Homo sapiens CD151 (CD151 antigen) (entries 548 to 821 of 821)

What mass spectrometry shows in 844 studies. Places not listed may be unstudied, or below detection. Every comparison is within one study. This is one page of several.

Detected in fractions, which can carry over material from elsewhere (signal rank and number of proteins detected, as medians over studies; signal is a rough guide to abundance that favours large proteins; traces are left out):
RL95-2 cells, extracellular vesicles  rank 250 of 1400 (1 study)
umbilical vein endothelial cells, mitochondria (Homo sapiens with Acinetobacter baumannii)  rank 360 of 2600 (1 study)
OVCAR-8 cells, cell surface  rank 260 of 1300 (1 study)
DOK cells, migrasomes  rank 350 of 2300 (1 study)
SH-SY5Y cells, cell surface  rank 350 of 2300 (1 study)
adipocytes, extracellular vesicles  rank 220 of 920 (1 study)
metastatic melanoma tissue, extracellular vesicles  rank 580 of 6000 (1 study)
ascites, extracellular vesicles  rank 410 of 2900 (1 study)
MCF-7 cells, extracellular vesicles  rank 350 of 2100 (3 studies, 220 to 470)
PANC-1 cells, culture medium  rank 310 of 1600 (1 study)
RS4;11 cells, cell surface  rank 420 of 2600 (1 study)
COLO 205 cells, extracellular vesicles  rank 380 of 2100 (1 study)
SW480 cells, extracellular vesicles  rank 340 of 1600 (2 studies, 330 to 350)
HF-TERT fibroblasts, cell surface (Homo sapiens with human cytomegalovirus)  rank 350 of 1700 (1 study)
induced pluripotent stem cells, mitochondria-enriched membranes  rank 490 of 3300 (1 study)
HaCaT cells, cell surface  rank 290 of 1100 (1 study)
HCT116 cells, membranes  rank 550 of 3800 (1 study)
KOPN-8 cells, cell surface  rank 420 of 2100 (1 study)
myoblasts, membranes  rank 500 of 3000 (1 study)
HEK293T cells, extracellular vesicles  rank 440 of 2300 (4 studies, 220 to 890)
HIPEC cells, extracellular vesicles  rank 440 of 2200 (1 study)
mesenchymal stromal cells, extracellular vesicles  rank 440 of 2200 (1 study)
K562 cells, mitochondria insoluble fraction  rank 490 of 2700 (1 study)
HEK293 cells, mitochondria  rank 810 of 7000 (2 studies, 510 to 1100)
kidney tubulointerstitium, cellular fraction  rank 440 of 2000 (1 study)
OMM2.5 cells, extracellular vesicles  rank 390 of 1600 (1 study)
breast fibroblasts, extracellular vesicles  rank 330 of 1100 (1 study)
EBV B lymphoblastoid cells, cell surface  rank 530 of 2700 (1 study)
BEL-1 cells, cell surface  rank 510 of 2300 (1 study)
appendix, lysosome-enriched fraction  rank 500 of 2100 (1 study)
cerebral cortex, microvessels  rank 850 of 6100 (1 study)
MOLM-14 cells, extracellular vesicles  rank 590 of 2800 (1 study)
NLF cells, plasma membrane  rank 740 of 4300 (1 study)
TOM-1 cells, cell surface  rank 550 of 2300 (1 study)
SUP-B15 cells, cell surface  rank 560 of 2300 (1 study)
U2OS cells, mitochondria-enriched membranes  rank 720 of 3900 (1 study)
LoVo cells, extracellular vesicles  rank 510 of 2000 (1 study)
NBL-S cells, plasma membrane  rank 820 of 4800 (1 study)
adipocytes, mitochondria  rank 540 of 2000 (1 study)
MRC-5 cells, membranes  rank 640 of 2800 (1 study)
lung, soluble fraction  rank 590 of 2300 (1 study)
neuroblastoma xenograft, plasma membrane  rank 820 of 4300 (1 study)
hippocampus, RIPA buffer extract  rank 840 of 4200 (1 study)
seminal plasma, extracellular vesicles  rank 620 of 2200 (1 study)
NB-EBC1 cells, plasma membrane  rank 930 of 5000 (1 study)
HIPEC cells, extracellular vesicles (Homo sapiens with Human betaherpesvirus 5)  rank 630 of 2300 (1 study)
SK-N-BE(2)-C cells, plasma membrane  rank 980 of 4900 (1 study)
BV-173 cells, cell surface  rank 720 of 2500 (1 study)
Jurkat cells, extracellular vesicles  rank 880 of 3600 (1 study)
Expi293F cells, extracellular vesicles  rank 810 of 2900 (1 study)
SW480 cells, culture medium  rank 1100 of 5100 (1 study)
amniotic fluid, extracellular vesicles  rank 900 of 3400 (1 study)
SHEP21N cells, membranes  rank 890 of 3200 (1 study)
PNT2 cells, membranes  rank 870 of 3000 (1 study)
HCT116 cells, nucleus  rank 1200 of 4700 (1 study)
MDA-MB-231 cells, cytosol  rank 1200 of 4200 (1 study)
foreskin fibroblasts, cytoplasm  rank 1700 of 5900 (1 study)

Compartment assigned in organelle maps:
plasma membrane  U2OS cells, MRC-5 cells, fibroblasts, HFFF2 cells, liver, HEK293 cells, SGBS adipocytes, SGBS preadipocytes, THP-1 cells, iNeurons, A549 cells

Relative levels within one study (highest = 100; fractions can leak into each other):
thyroid cancer cells 100, kidney cancer cell lines 46, central nervous system cancer cell lines 38, pleura cancer cell lines 33, down to haematopoietic and lymphoid cancer cell lines 7
hCMEC/D3 cells plasma membrane 100, HBMEC/ciB cells plasma membrane 92, hCMEC/D3 cells crude membranes 54, HBMEC/ciB cells crude membranes 46
BT-549 cells 100, HCC70 cells 75, HCC1937 cells 74, SK-BR-3 cells 69, down to LCC2 cells 40
BT-20 cells 100, MDA-MB-157 cells 97, HCC1143 cells 94, HCC38 cells 83, down to MCF7 cells 48
hepatic stellate cells 100, liver sinusoidal endothelial cells 35, hepatocytes 6, Kupffer cells 3
foreskin fibroblasts 100, embryoid bodies 14, induced pluripotent stem cells 11
HT-29 cells 100, RKO cells 30, induced pluripotent stem cells 9
foreskin fibroblasts 100, embryoid bodies 43, embryonic stem cells 35
foreskin fibroblasts 100, embryoid bodies 37, embryonic stem cells 33
REH cells cell surface 100, SEM cells cell surface 89, RS4;11 cells cell surface 57, KOPN-8 cells cell surface 52, down to BV-173 cells cell surface 27
HL-60 cells 100, ME-1 cells 52, NB4 cells 50, UT-7 cells 47, down to SET-2 cells 17
RPMI-7951 cells 100, SK-MEL-3 cells 81, SK-MEL-1 cells 45, SH-4 cells 39, down to A375 cells 21
SU.86.86 cells 100, TT cells 61, KYSE-270 cells 45, COR-L24 cells 32
foreskin fibroblasts 100, 2102Ep cells 8, embryonic stem cells 4
SK-N-AS cells 100, CAL-33 cells 89, HEK293T cells 36, Jurkat cells 4
HLE cells 100, HLF cells 94, SNU-387 cells 43, SNU-182 cells 36, down to HepG2 cells 15
SK-MEL-147 cells 100, BLM cells 98, A431 cells 44, NCI-H1975 cells 44, down to Jurkat cells 5
cancer-associated fibroblasts culture medium 100, colorectal cancer cell lines culture medium 43, lung cancer cell lines culture medium 33, pancreatic cancer cell lines culture medium 31
SW1990 cells 100, HPAC cells 63, AsPC-1 cells 47, PANC-1 cells 33, down to Panc 10.05 cells 15
GAMG cells 100, A549 cells 90, U2OS cells 79, MCF7 cells 22, down to Jurkat cells 1
HLE cells 100, HLF cells 93, SNU-387 cells 42, SNU-182 cells 36, down to HepG2 cells 14
GIN31 cells 100, astrocytes 32, GIN8 cells 20, GIN28 cells 20
GIN31 cells membranes 100, GIN28 cells membranes 67, astrocytes membranes 46, GIN8 cells membranes 31
pancreatic stellate cells 100, PANC-1 cells 28, PANC-1 and stellate cell co-culture 27
SK-OV-3 cells 100, KURAMOCHI cells 59, CaOV3 cells 53, JHOC-5 cells 46, down to IGROV1 cells 35
MCF-12F cells mitochondria 100, MDA-MB-231 cells mitochondria 13, T47D cells mitochondria 1
MOLM-16 cells 100, K562 cells 33, NOMO-1 cells 29
MDA-MB-231 cells 100, MCF10A cells 74, BT-549 cells 50
fractions of HEK293T cells: SEC61b-positive ER membrane vesicles 100, microsomes 69, whole 40

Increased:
6 Gy irradiation (48 h) vs untreated, in PBRM1 knockout cells — human 1BR3-hTERT immortalized fibroblasts — 1.3× (n=2)
long-term zinc treatment vs untreated — human 22Rv1 prostate cancer cells — 3.4× (n=3)
doxycycline-induced EWSR1-FLI1 knockdown vs untreated — human A673 Ewing sarcoma cells with doxycycline-inducible EWSR1-FLI1 shRNA — 1.6× (n=3)
term vs second trimester gestation — extracellular vesicles isolated from human amniotic fluid — 5.5× (n=6)
osteogenic induction for 14 days vs growth medium (day 0), mock control cells — human ASC/TERT1 adipose-derived mesenchymal stem cells carrying an empty vector — 1.9× (n=3)
EBV infection (2 days) vs uninfected — primary B cells isolated from human peripheral blood and cultured — 3.5× (n=3)
EBV infection (4 days) vs uninfected — primary B cells isolated from human peripheral blood and cultured — 4× (n=3)
EBV infection (7 days) vs uninfected — primary B cells isolated from human peripheral blood and cultured — 3.1× (n=3)
EBV infection (14 days) vs uninfected — primary B cells isolated from human peripheral blood and cultured — 2.6× (n=3)
EBV infection (28 days) vs uninfected — primary B cells isolated from human peripheral blood and cultured — 2.3× (n=3)
c9+FTLD-TDP vs healthy control — brain tissue from human donors — 1.6× (n=10)
alpha variant SARS-CoV-2 (7 days) vs not infected — human Calu-3 lung adenocarcinoma cells — 1.4× (n=3)
1% O2 vs 20% O2 for 7 days — primary human coronary artery endothelial cells cultured for 7 days — 3.4× (n=5)
cortical organoids (IDMA medium) vs undifferentiated iPSCs — 10-week cortical organoids differentiated from human induced pluripotent stem cells vs human induced pluripotent stem cells (UCLiOO017-A-1 line) — quantified only in IDMA organoid (n=3)
cortical organoids (BrainPhys medium) vs undifferentiated iPSCs — 10-week cortical organoids differentiated from human induced pluripotent stem cells vs human induced pluripotent stem cells (UCLiOO017-A-1 line) — quantified only in BrainPhys organoid (n=3)
STM METTL3 inhibitor vs DMSO — cultured human cells — 1.4× (n=4)
conversion into adipocyte-like cells vs non-converted fibroblasts — normal human dermal fibroblasts cultured in vitro — 2× (n=6)
rosiglitazone vs solvent control — adipocytes differentiated in culture from stromal vascular fraction cells of human subcutaneous adipose tissue — 1.5× (n=7)
doxycycline-induced EWSR1-FLI1 knockdown vs untreated — human EW-22 Ewing sarcoma cells with doxycycline-inducible EWSR1-FLI1 shRNA — 1.5× (n=3)
neoplastic parenchyma vs histologically healthy acinar parenchyma — microdissected parenchymal regions of pancreas from pancreatic ductal adenocarcinoma patients — 2.1× (n=9)
5 µM clomiphene citrate (24 h) vs untreated — secretome of human fallopian tube secretory epithelial cells expanded in culture from tubal tissue — 1.5× (n=3)
Alzheimer's disease (Braak 4-6) vs non-demented controls (Braak 0-3) — frontal cortex tissue homogenates from human donors — 1.7× (n=30)
cerebral amyloid angiopathy vs non-demented controls (Braak 0-3) — frontal cortex tissue homogenates from human donors — 1.6× (n=5)
YRDC knockdown vs control knockdown, both in high threonine medium — human GSC456 glioblastoma stem cells — 1.4× (n=4)
chloroquine vs untreated, both DDI2 knockout — human Hap1 cells — 1.7× (n=2)
gefitinib-resistant HCC827/GR vs parental HCC827 — human HCC827 lung adenocarcinoma cells — 2.2× (n=3)
cysteine-free medium vs complete medium (24 h) — human HEK293T cells — 2× (n=4)
MG132 vs DMSO in cysteine-free medium — human HEK293T cells — 3× (n=4)
PHD2 and GSTP1 double knockout vs control — human HT29 colorectal cancer cells — 1.5× (n=3)
induced hepatocytes vs iPSCs, both control — induced hepatocytes differentiated from human iPSCs in culture vs human induced pluripotent stem cells — 1.8× (n=5)
Ngn2-induced neurons (18 days) vs hiPSCs — human hiPSC-derived Ngn2-induced neurons vs human hiPSCs — 2.2× (n=2)
ATG12 knockout vs wild type — day-12 induced neurons derived from human H9 embryonic stem cells — 1.9× (n=3)
day 17 of differentiation vs day 0 — human induced pluripotent stem cells differentiated into keratinocytes in culture — 2.6× (n=5)
passage 0 vs day 17 of differentiation — human induced pluripotent stem cells differentiated into keratinocytes in culture — 1.7× (n=5)
day 3 of neuronal differentiation vs undifferentiated iPSCs — human KOLF2.1J iPSCs differentiated into neurons in culture — 1.8× (n=5)
day 7 of neuronal differentiation vs undifferentiated iPSCs — human KOLF2.1J iPSCs differentiated into neurons in culture — 5× (n=5)
day 10 of neuronal differentiation vs undifferentiated iPSCs — human KOLF2.1J iPSCs differentiated into neurons in culture — 2.5× (n=5)
day 14 of neuronal differentiation vs undifferentiated iPSCs — human KOLF2.1J iPSCs differentiated into neurons in culture — 3.2× (n=5); this study has 2 more such comparisons
day 4 of differentiation vs day 0 iPSCs — human Ff-I01 iPSCs differentiated into hepatocyte-like cells in 2D culture — 2× (n=2)
day 7 of differentiation vs day 0 iPSCs — human Ff-I01 iPSCs differentiated into hepatocyte-like cells in 2D culture — 4× (n=3)
day 9 of differentiation vs day 0 iPSCs — human Ff-I01 iPSCs differentiated into hepatocyte-like cells in 2D culture — 3.8× (n=3)
day 11 of differentiation vs day 0 iPSCs — human Ff-I01 iPSCs differentiated into hepatocyte-like cells in 2D culture — 4.5× (n=3); this study has 3 more such comparisons
chronic BRAF-inhibitor resistant vs parental, both DMSO-treated — human K029A melanoma cells — 2.8× (n=3)
CDS2 knockout vs control sgRNA — human K562 leukemia cells — 1.5× (n=4)
ATP6V1E1 knockdown vs non-targeting control — lysosomes isolated by Lyso-IP from human K562 CRISPRi cells (total lysosomal extract) — 3.1× (n=3)
imatinib-resistant ImR vs parental K562, both drug-free — human K562 chronic myeloid leukemia cells and their imatinib-resistant derivative ImR — 1.4× (n=4)
differentiation day 3 (72 h) vs proliferating myoblasts (day -1) — immortalized human KM155C25 skeletal muscle satellite cells — 1.4× (n=3)
differentiation day 4 (96 h) vs proliferating myoblasts (day -1) — immortalized human KM155C25 skeletal muscle satellite cells — 1.5× (n=3)
aortic valve stenosis vs mitral valve regurgitation — left ventricular myocardial tissue of human adults — 1.7× (n=17)
hepatocellular carcinoma tumor vs adjacent non-tumor tissue — liver tissue from patients with hepatocellular carcinoma — 1.6× (n=124)
10 nM R1881 vs ethanol vehicle — human LNCaP cells grown in charcoal-stripped serum medium — 2.2× (n=3)
CL1-5 cell line vs CL1-0 cell line — membrane proteins from human lung adenocarcinoma cell lines — 2× (n=3)
palbociclib (7 days) vs DMSO, in serum-containing medium — human MDA-MB-231 breast cancer cells — 2.7× (n=2)
palbociclib (7 days) vs DMSO, serum-free medium for the last 24 h — human MDA-MB-231 breast cancer cells — 2.3× (n=3)
palbociclib (7 days) vs DMSO — serum-free culture medium of human MDA-MB-231 breast cancer cells — 3.1× (n=3)
radioresistant vs parental (radiosensitive) — human MDA-MB-231 triple-negative breast cancer cells — 1.7× (n=3)
DOT1L inhibitor vs DMSO — human OCI-Ly8 diffuse large B cell lymphoma cells — 1.7× (n=4)
EZH2 inhibitor vs DMSO — human OCI-Ly8 diffuse large B cell lymphoma cells — 2.4× (n=4)
DOT1L inhibitor plus EZH2 inhibitor vs DMSO — human OCI-Ly8 diffuse large B cell lymphoma cells — 2.5× (n=4)
wheldone (1 µM, 24 h) vs DMSO — human OVCAR3 ovarian cancer cells — 1.5× (n=3)
sotorasib (5 days) vs DMSO — human pancreatic ductal adenocarcinoma cells — 2.3× (n=3)
5 uM brequinar (24 h) vs DMSO — human PaTu-8988T pancreatic cancer cells — 1.3× (n=3)
PC3 prostate cancer cells vs benign RWPE-1 cells, both in MEM — human PC3 prostate cancer cells vs human RWPE-1 benign prostate epithelial cells — 3.7× (n=3)
48 h after enzymatic dissociation vs undissociated monolayer — human induced pluripotent stem cell-derived retinal pigment epithelium monolayers — 1.7× (n=3)
10 µM TBBPA vs DMSO (8 days) — in vitro differentiated human SGBS adipocytes — 1.5× (n=4)
heterozygous USP7 knockout vs wild type, undifferentiated — human SH-SY5Y neuroblastoma cells — 2.6× (n=3)
heterozygous USP7 knockout vs wild type, differentiated — human SH-SY5Y neuroblastoma cells — 5.4× (n=3)
FT671 vs DMSO, undifferentiated — human SH-SY5Y neuroblastoma cells — 1.6× (n=3)
retinoic acid in 10% FBS for 6 days vs undifferentiated — human SH-SY5Y neuroblastoma cells — 2.2× (n=3)
retinoic acid in 3% FBS for 6 days vs undifferentiated — human SH-SY5Y neuroblastoma cells — 1.8× (n=3)
2 days after wounding vs 1 day after wounding — full-thickness skin biopsies from leg wounds of healthy older adults — 1.8× (n=14)
PMA-differentiated M0 macrophages vs undifferentiated THP-1 monocytes — PMA-differentiated human THP-1 macrophages vs human THP-1 cells — 1.6× (n=3)
tRNALeu(TAA) transfection vs no tRNA, both with 100 nM camptothecin — human TOV-112D ovarian cancer cells treated with transfection reagent — 1.5× (n=3)
1 mM glyoxal (48 h) vs untreated — primary human umbilical vein endothelial cells (HUVEC) — 1.7× (n=4)
reconditioning with whole blood vs decellularized — tissue-engineered human veins — 1.7× (n=15)

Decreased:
PeS-9 (4 µM, 4 h) vs DMSO vehicle — human 22Rv1 prostate cancer cells — 1.5× (n=3)
PeS-9 (4 µM, 48 h) vs DMSO vehicle — human 22Rv1 prostate cancer cells — 2.1× (n=3)
adrenocortical tumour vs normal adrenal tissue — adrenal gland tissue from children — 1.6× (n=32)
SARS-CoV-2 infection vs mock — primary human brain astrocytes cultured from healthy cortical tissue — 1.6× (n=3)
HIV-1 and SARS-CoV-2 co-infection vs mock — primary human brain astrocytes cultured from healthy cortical tissue — 1.5× (n=3)
triple-negative breast tumor vs matched adjacent non-tumor tissue — surgically resected breast tissue from patients with triple-negative breast cancer — 2.4× (n=9)
SARS-CoV-2 infection (24 h) vs mock — human Calu-3 cells — 1.4× (n=3)
primary colorectal cancer tumour vs normal colon tissue — formalin-fixed paraffin-embedded tissue from colorectal cancer patients — 2.2× (n=16)
Plasmax vs EMEM culture medium — human CRL-1620 brain cancer cells — 1.9× (n=3)
cysteine vs untreated — human cultured cells — 1.8× (n=3)
30 days of differentiation vs undifferentiated stem cells — human neocortex-derived neuroepithelial stem cell cultures — 4× (n=3)
60 days of differentiation vs undifferentiated stem cells — human neocortex-derived neuroepithelial stem cell cultures — 2.1× (n=3)
90 days of differentiation vs undifferentiated stem cells — human neocortex-derived neuroepithelial stem cell cultures — 2.7× (n=3)
polychromatophilic stage vs late basophilic stage — FACS-sorted erythroid cells from in vitro differentiation of human CD34+ hematopoietic stem and progenitor cells — 2× (n=4)
5 µM FRB56 vs untreated — patient-derived GNS166 glioma stem cells cultured as adherent neural stem cell cultures — 1.6× (n=4)
BI03058451 (1 µM, 24 h) vs DMSO — human HEK293 cells — 1.4× (n=3)
cycloheximide (100 µg/ml, 24 h) vs DMSO — human HEK293 cells — 1.4× (n=3)
CC-885 (1 µM, 24 h) vs DMSO — human HEK293 cells — 1.4× (n=3)
DMAC1 knockout vs wild type — human HEK293T cells — 1.6× (n=3)
PNPLA3-I148M vs wild-type PNPLA3 — human Hep3B hepatoma cells with endogenous PNPLA3 (HiBiT-tagged) — 1.5× (n=8)
PNPLA3-I148M vs wild-type PNPLA3, both treated with oleic acid for 16 h — human Hep3B hepatoma cells with endogenous PNPLA3 (HiBiT-tagged) — 1.4× (n=8)
HCMV infection (72 h) vs mock, in ZAP knockout cells — human HFF-1 foreskin fibroblasts — 1.6× (n=4)
vaccinia virus 18 h vs 18 h mock — human HFFF-TERT fibroblasts — 1.5× (n=3)
vaccinia virus infection (18 h) vs mock — human HFFF-TERT fibroblasts, cell-surface glycoprotein enrichment — 1.7× (n=2)
narciclasine (24 h) vs DMSO — human HMC3 microglial cells — 1.5× (n=3)
25 µM mitragynine (24 h) vs DMSO vehicle — human HT-29 colorectal adenocarcinoma cells — 3.4× (n=5)
50 µM mitragynine (24 h) vs DMSO vehicle — human HT-29 colorectal adenocarcinoma cells — 1.5× (n=5)
iPSC 201B7 vs parental dermal fibroblasts — human induced pluripotent stem cells 201B7 vs human dermal fibroblasts HDF1388 in culture — 3.7× (n=3)
imatinib vs untreated in K562 — human K562 chronic myeloid leukemia cells and their imatinib-resistant derivative ImR — 1.4× (n=4)
middle-aged (48-64 years) vs young (18-22 years) transparent lenses — urea-insoluble fraction of human lenses — 9.1× (n=4)
lung tumor vs normal tumor-adjacent tissue — lung tissue of non-small cell lung cancer patients — 2.6× (n=25)
tamoxifen-resistant (TAMR) vs parental, both serum-starved and unstimulated — human MCF7 breast cancer cells — 1.7× (n=3)
wild-type CXCR4 overexpression vs control — human MDA-MB-231 breast cancer cells — 2.6× (n=3)
CD44 siRNA knockdown vs control — human MDA-MB-468 breast cancer cells — 1.4× (n=3)
palbociclib (24 h) vs DMSO — human MM.1S multiple myeloma cells — 1.5× (n=2)
YKL-06-102 (24 h) vs DMSO — human MM.1S multiple myeloma cells — 1.6× (n=2)
crenolanib plus HPI-1 combination vs DMSO control — human MOLM-14 acute myeloid leukemia cells — 1.3× (n=3)
100 nM crenolanib vs DMSO control — extracellular vesicles secreted by human MOLM-14 acute myeloid leukemia cells — 1.7× (n=3)
10 nM crenolanib plus 50 nM HPI-1 vs DMSO control — extracellular vesicles secreted by human MOLM-14 acute myeloid leukemia cells — 2× (n=3)
day 10 vs day 1 of differentiation, without IGF1 — primary human myotubes differentiated in culture from skeletal muscle myoblasts in serum-free medium — 1.5× (n=4)
day 10 vs day 1 of differentiation, with IGF1 — primary human myotubes differentiated in culture from skeletal muscle myoblasts in serum-free medium — 2× (n=4)
5 uM brequinar (7 days) vs DMSO — human PaTu-8902 pancreatic cancer cells — 1.4× (n=3)
diclofenac (6 h) vs untreated — primary human hepatocytes in culture — 1.8× (n=3)
doxycycline-induced EWSR1-FLI1 knockdown vs untreated — human RD-ES Ewing sarcoma cells with doxycycline-inducible EWSR1-FLI1 shRNA — 3.5× (n=3)
KSFM vs MEM culture medium in RWPE-1 cells — human RWPE-1 benign prostate epithelial cells — 1.6× (n=3)
differentiated vs undifferentiated, wild type — human SH-SY5Y neuroblastoma cells — 9.8× (n=3)
prostratin vs untreated — human U1 promonocytic cells latently infected with HIV-1 — 1.4× (n=3)
DON vs untreated — human U1 promonocytic cells latently infected with HIV-1 — 1.8× (n=3)
DON plus prostratin vs untreated — human U1 promonocytic cells latently infected with HIV-1 — 1.9× (n=3)
temozolomide for 6 days vs untreated — human U251 glioblastoma cells under continuous temozolomide treatment — 3× (n=5)
temozolomide for 10 days vs untreated — human U251 glioblastoma cells under continuous temozolomide treatment — 1.7× (n=5)
CPSF6 knockdown vs non-silencing control, both at 37 °C — human U-2 OS osteosarcoma cells — 1.5× (n=4)
IFN-γ (24 h) vs untreated control at 24 h — human U-2 OS osteosarcoma cells — 4.3× (n=3)

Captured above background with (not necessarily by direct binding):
CAR-BirA BioID vs control construct — streptavidin pull-downs from human 16HBE bronchial epithelial cells — quantified only in CAR-BirA (n=4)
CD9-TurboID vs cytosolic TurboID, 30 min biotin — streptavidin pull-downs of biotinylated proteins from CD9-knockout human A549 lung epithelial cells — 6.1× (n=3)
CD9-TurboID vs cytosolic TurboID, 240 min biotin — streptavidin pull-downs of biotinylated proteins from CD9-knockout human A549 lung epithelial cells — quantified only in CD9 uninfected 240 min (n=3)
extracellular vesicles vs conditioned medium — extracellular vesicles from primary human adipose-derived stem/stromal cells cultured in serum-free medium vs conditioned medium of primary human adipose-derived stem/stromal cells cultured in serum-free medium — quantified only in ASC vesicles (n=3)
nanoparticle set B enrichment vs no nanoparticles — human cerebrospinal fluid peptides in the flow-through of mixed-mode anion exchange glycopeptide enrichment — quantified only in Nanoparticle B (n=2)
extracellular vesicles vs conditioned medium — extracellular vesicles from primary human dermal fibroblasts cultured in serum-free medium vs conditioned medium of primary human dermal fibroblasts cultured in serum-free medium — quantified only in DF vesicles (n=3)
x-alk-TA probe with UV vs without UV — neutravidin pull-downs of clicked probe-labeled proteins from human epithelial cancer cells — 3.3× (n=4)
hydroxylamine-treated (S-palmitoylated protein enrichment) vs no hydroxylamine control — acyl-biotin exchange streptavidin pull-downs from human HEK293 cells — quantified only in hydroxylamine (n=4)
TMEM192-3xHA vs TMEM192-2xFLAG IP, in parental cells — lysosome immunoprecipitations from human 293T cells expressing tagged TMEM192 — quantified only in PAR HA LysoIP (n=4)
biotinylated glycoproteins vs non-biotinylated background, parental cells — cell surface of human 293T cells — 85× (n=4)
biotinylated glycoproteins vs non-biotinylated background, TECPR2 mutant cells — cell surface of human 293T cells — 280× (n=4)
ZDHHC20(Y181G) vs wild-type ZDHHC20, both labelled with 18-Bz probe — probe-labelled, click-enriched proteins from human HEK293T cells overexpressing ZDHHC20 — 2.4× (n=4)
YnPal probe vs palmitic acid control — NeutrAvidin pull-downs of clicked lipid-probe-labelled proteins from human HEK293T cells — quantified only in YnPal wild type (n=2)
with hydroxylamine vs without hydroxylamine — acyl-biotin exchange pull-downs from human HEK293T cells — 4.5× (n=2)
alk-16 labelling vs DMSO, both hydroxylamine eluted — click chemistry streptavidin pull-downs (hydroxylamine eluted) from human HEK293T cells — quantified only in alk-16 (n=3)
GFP-TSPN6 pull-down vs GFP alone — anti-GFP pull-downs from human MCF-7 cells overexpressing GFP-tagged proteins vs anti-GFP pull-downs from human MCF-7 cells overexpressing GFP — quantified only in GFP-TSPN6 (n=4)
ZDHHC15(Y184G) vs wild-type ZDHHC15, both labelled with 20-cPr probe — probe-labelled, click-enriched proteins from human PANC-1 cells overexpressing ZDHHC15 — 3.7× (n=4)
ZDHHC20(Y181G) vs wild-type ZDHHC20, both labelled with 18-Bz probe — probe-labelled, click-enriched proteins from human PANC-1 cells overexpressing ZDHHC20 — 2.4× (n=4)
endocytosed biotinylated capture vs control capture, hypoxia — streptavidin pull-downs from patient-derived glioblastoma culture U3047MG — 23× (n=3)
surface-biotinylated capture vs control capture, hypoxia — streptavidin pull-downs from patient-derived glioblastoma culture U3017MG — quantified only in Surface hypoxia (n=3)
endocytosed biotinylated capture vs control capture, hypoxia — streptavidin pull-downs from patient-derived glioblastoma culture U3017MG — quantified only in Endocytosed hypoxia (n=3)
OB-b3 probe (1 µM) vs null probe (20 µM) — biotin-azide Neutravidin pull-downs of photo-crosslinked probe-labelled proteins from human SJSA-1 cells — quantified only in OB-b3 probe (n=4)
basolateral biotinylated pull-down vs non-biotinylated background — NeutrAvidin pull-downs from polarized human T84 cell monolayers on transwell inserts — 5.3× (n=4)
surface-biotinylated capture vs control capture, normoxia — streptavidin pull-downs from human U87MG glioma cells — quantified only in Surface normoxia (n=3)
surface-biotinylated capture vs control capture, hypoxia — streptavidin pull-downs from human U87MG glioma cells — quantified only in Surface hypoxia (n=3)
endocytosed biotinylated capture vs control capture, normoxia — streptavidin pull-downs from human U87MG glioma cells — quantified only in Endocytosed normoxia (n=3)
endocytosed biotinylated capture vs control capture, hypoxia — streptavidin pull-downs from human U87MG glioma cells — quantified only in Endocytosed hypoxia (n=3)

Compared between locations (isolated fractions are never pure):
embryonal carcinoma cells vs foreskin fibroblasts — Homo sapiens — 11× lower (n=3)
blood outgrowth endothelial cells vs umbilical vein endothelial cells, both untreated — Homo sapiens — 1.6× higher (n=3)
density fraction 8 vs fraction 1 — extracellular vesicles isolated by density gradient from postmortem brain tissue of individuals with Alzheimer's disease — 4.4× higher (n=5)
CAF secretome vs colorectal cancer cell secretome — Homo sapiens culture medium — 2.3× higher (n=9)
P1 subpopulation vs unfractionated bulk sEVs — Homo sapiens cardiac progenitor cells extracellular vesicles — 3.6× higher (n=4)
P1 vs P2 subpopulation — small extracellular vesicles from human cardiac progenitor cell cultures, SEC-separated — 5.4× higher (n=4)
membrane/organelle fraction vs cytosol, resting cells — Homo sapiens CD4+ T cells — 2.8× higher (n=3)
isolated cerebral vessels vs bulk cortical tissue — cortical brain tissue of healthy adult humans — 30× higher (n=4)
exomeres vs extracellular vesicle pellet, 2D culture — conditioned medium of human DiFi colorectal cancer cells — 10× lower (n=3)
supermeres vs extracellular vesicle pellet, 2D culture — conditioned medium of human DiFi colorectal cancer cells — quantified only in EV pellet 2D (n=3)
exomeres vs extracellular vesicle pellet, 3D culture — conditioned medium of human DiFi colorectal cancer cells — 6.7× lower (n=3)
supermeres vs extracellular vesicle pellet, 3D culture — conditioned medium of human DiFi colorectal cancer cells — quantified only in EV pellet 3D (n=3)
non-vesicular fraction vs small EVs — conditioned medium of human DiFi colorectal cancer cells grown in a 3D hollow-fiber bioreactor — 4.8× lower (n=4)
embryonic stem cells vs foreskin fibroblasts — Homo sapiens — 24× lower (n=3)
fibroblasts vs iPSCs — Homo sapiens — 8.9× higher (n=3)
foreskin fibroblasts vs H9 embryonic stem cells — Homo sapiens — 2.9× higher (n=3)
foreskin fibroblasts vs HS980 embryonic stem cells — Homo sapiens — 3× higher (n=3)
nuclear vs cytoplasmic fraction, mock-infected — Homo sapiens foreskin fibroblasts — 2.2× lower (n=3)
plasma membrane vs crude membrane in HBMEC/ciB cells — Homo sapiens HBMEC/ciB cells — 1.9× higher (n=3)
plasma membrane vs crude membrane in hCMEC/D3 cells — Homo sapiens hCMEC/D3 cells — 1.7× higher (n=3)
immortalized HCMEC/D3 cells vs primary HBMVEC — Homo sapiens — 1.9× lower (n=3)
nuclear fraction vs cytoplasmic fraction — Homo sapiens HEK293F cells — quantified only in cytoplasm input (n=4)
hepatic stellate cells vs hepatocytes — Homo sapiens — 11× higher (n=3)
HLE cells vs PH5CH hepatocytes — Homo sapiens — 5.1× higher (n=3)
HT-29 cells vs iPSCs — Homo sapiens — 11× higher (n=3)
CD44-negative GLAST-negative oligodendrocyte-like cells vs CD44-positive GLAST-positive astrocyte-like cells — sorted cells of the IDH1-mutant astrocytoma-derived line LGG275 after growth factor withdrawal — 1.9× lower (n=3)
liver sinusoidal endothelial cells vs hepatocytes — Homo sapiens — 5.1× higher (n=3)
extracellular vesicle fraction vs soluble factor fraction — serum-free conditioned medium of human MRC5 lung fibroblasts — 46× higher (n=5)
ductal organoids vs exocrine tissue — Homo sapiens — 2.8× higher (n=2)
RKO cells vs iPSCs — Homo sapiens — 3.4× higher (n=3)
SCC-25 cells vs HSC-6 cells — Homo sapiens — 4.5× higher (n=3)

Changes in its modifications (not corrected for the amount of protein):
K8 ubiquitylation (GlyGly on lysine) (P48509): atrial fibrillation vs sinus rhythm — left atrial appendage tissue of patients undergoing cardiac valve surgery — 1.7× higher (n=3)